## Psmd11 (26S proteasome non-ATPase regulatory subunit 11), Rattus norvegicus

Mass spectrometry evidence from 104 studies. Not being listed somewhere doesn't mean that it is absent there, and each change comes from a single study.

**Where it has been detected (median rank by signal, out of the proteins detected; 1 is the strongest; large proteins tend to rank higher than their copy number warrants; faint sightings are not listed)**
• spermatocytes: #160 of 4300 (1 study)
• spermatids: #160 of 4200 (1 study)
• Sertoli cells: #210 of 4400 (1 study)
• RCS cells: #240 of 3400 (1 study)
• INS-1E cells: #350 of 6300 (2 studies, 160 to 540)
• thymus: #280 of 3800 (1 study)
• PC12 cells: #270 of 3600 (3 studies, 220 to 670)
• cortical neurons: #280 of 3300 (2 studies, 260 to 290)
• prostate: #310 of 3900 (1 study)
• INS-1 832/13 cells: #310 of 3200 (1 study)
• neurointermediate lobe of pituitary: #500 of 7400 (2 studies, 410 to 590)
• heart primordium: #520 of 7200 (1 study)
• NR8383 cells: #370 of 3700 (2 studies, 220 to 520)
• right atrium: #470 of 5700 (1 study)
• oligodendrocyte precursor cells: #380 of 3400 (1 study)
• cardiac fibroblasts: #340 of 2800 (1 study)
• INS-1 cells: #480 of 5000 (1 study)
• primitive heart tube: #570 of 7100 (1 study)
• lateral septum: #420 of 3800 (1 study)
• NR8383 macrophages: #250 of 1300 (1 study)
• left atrium: #540 of 5600 (1 study)
• cardiomyocytes: #440 of 3500 (4 studies, 280 to 670)
• cardiomyocyte-neuron co-culture: #380 of 2500 (1 study)
• cultured neuronal cells: #600 of 6300 (1 study)
• astrocytes: #370 of 2200 (2 studies, 350 to 400)
• medial prefrontal cortex: #560 of 4500 (1 study)
• left ventricle: #630 of 5400 (1 study)
• cerebellum molecular layer: #640 of 5100 (1 study)
• atrial cardiomyocytes: #610 of 4400 (1 study)
• C6 cells: #310 of 1100 (2 studies, 250 to 370)
• frontal cortex: #740 of 5800 (2 studies, 720 to 770)
• cerebellar white matter: #700 of 4900 (1 study)
• neocortex: #590 of 3300 (1 study)
• medial amygdala: #710 of 4500 (1 study)
• testis: #590 of 3000 (4 studies, 520 to 660)
• right ventricle: #600 of 3200 (2 studies, 530 to 680)
• heart ventricle: #510 of 2100 (1 study)
• trigeminal ganglion: #830 of 4800 (1 study)
• R28 cells: #800 of 4200 (1 study)
• spinal cord: #920 of 5500 (4 studies, 120 to 960)
• lung: #890 of 5100 (3 studies, 780 to 1000)
• liver: #720 of 3300 (13 studies, middle half 640 to 840)
• hippocampus: #840 of 4200 (10 studies, middle half 730 to 900)
• skeletal muscle: #700 of 2600 (2 studies, 640 to 750)
• spleen: #710 of 2600 (1 study)
• ovary: #710 of 2400 (1 study)
• kidney: #930 of 4000 (6 studies, 870 to 1300)
• bone marrow mesenchymal stromal cells: #1300 of 7300 (1 study)
• bronchoalveolar lavage fluid: #530 of 1100 (1 study)
• nucleus accumbens: #1200 of 5900 (2 studies, 970 to 1500)
• brain: #880 of 2800 (7 studies, 520 to 1400)
• heart left ventricle: #1000 of 3300 (4 studies, 560 to 1000)
• kidney tubules: #1400 of 5900 (1 study)
• heart: #1000 of 3200 (10 studies, middle half 750 to 1100)
• glomerulus: #1400 of 6200 (1 study)
• spinal dorsal horn: #770 of 1700 (1 study)
• primary hepatocytes: #940 of 2200 (1 study)
• visual cortex: #900 of 1900 (1 study)
• cerebral cortex: #1300 of 3900 (1 study)
• muscle: #820 of 1400 (1 study)
• colon: #950 of 1800 (1 study)
• cochlea: #1200 of 2000 (1 study)

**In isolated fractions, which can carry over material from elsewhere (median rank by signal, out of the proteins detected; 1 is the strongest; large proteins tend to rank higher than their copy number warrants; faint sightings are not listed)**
• brain, synaptic vesicles: #140 of 3200 (1 study)
• NCI-H358 cells in decellularized lung scaffold, extracellular matrix extract (Homo sapiens with Rattus norvegicus): #180 of 3000 (1 study)
• INS-1E cells, cytoplasm: #320 of 6800 (1 study)
• liver, microsomes: #450 of 5400 (1 study)
• cultured neurons, membranes: #340 of 2300 (1 study)
• PC12 cells, culture medium: #440 of 1900 (1 study)
• INS-1E cells, membranes: #1100 of 9300 (1 study)
• frontal cortex, synaptosomes: #960 of 6700 (1 study)
• L6 myoblasts, membranes: #1000 of 6200 (1 study)
• INS-1E cells, nucleus: #2600 of 9300 (1 study)

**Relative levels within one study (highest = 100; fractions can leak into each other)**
• fractions of INS-1E cells: cytoplasm 100, whole 43, membranes 19, nucleus 6

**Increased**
• 7-day myotubes vs undifferentiated myoblasts [membrane-enriched fraction of rat L6 myoblast cell line differentiated into myotubes]: 1.6x (n=3)

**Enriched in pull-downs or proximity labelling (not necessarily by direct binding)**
• biotinylated (+H2O2) vs non-activated (-H2O2) Cavβ2b-APEX2 pull-down [streptavidin pull-downs from adult rat cardiomyocytes expressing Cavβ2b-V5-APEX2, treated with biotin-phenol]: quantified only in with H2O2 (n=3)
• PDE2A2-mCherry pull-down vs mCherry alone [RFP-Trap pull-downs from neonatal rat ventricular myocytes]: 7.4x (n=3)
• PDE3A1-mCherry pull-down vs mCherry alone [RFP-Trap pull-downs from neonatal rat ventricular myocytes]: 71x (n=3)
• PDE3A2-mCherry pull-down vs mCherry alone [RFP-Trap pull-downs from neonatal rat ventricular myocytes]: 4.4x (n=3)

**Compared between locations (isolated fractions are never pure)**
• synaptic vesicle fraction vs synaptosome fraction [Rattus norvegicus brain]: 1.9x higher (n=3)
• defect callus with scaffold vs contralateral bone, diabetic rats, 21 days [femoral bone tissue of rats]: 1.5x lower (n=4)
• cytoplasm vs total lysate [Rattus norvegicus INS-1E cells]: 1.8x higher (n=3)
• membrane fraction vs total lysate [Rattus norvegicus INS-1E cells]: 2.7x lower (n=3)
• nucleus vs total lysate [Rattus norvegicus INS-1E cells]: 7x lower (n=3)
• testis vs kidney [Rattus norvegicus]: 1.5x higher (n=4)

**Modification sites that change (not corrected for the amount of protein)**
• S14 phosphorylation (F1LMZ8): thapsigargin vs untreated [differentiated rat L6 myotubes]: 3.1x higher (n=4)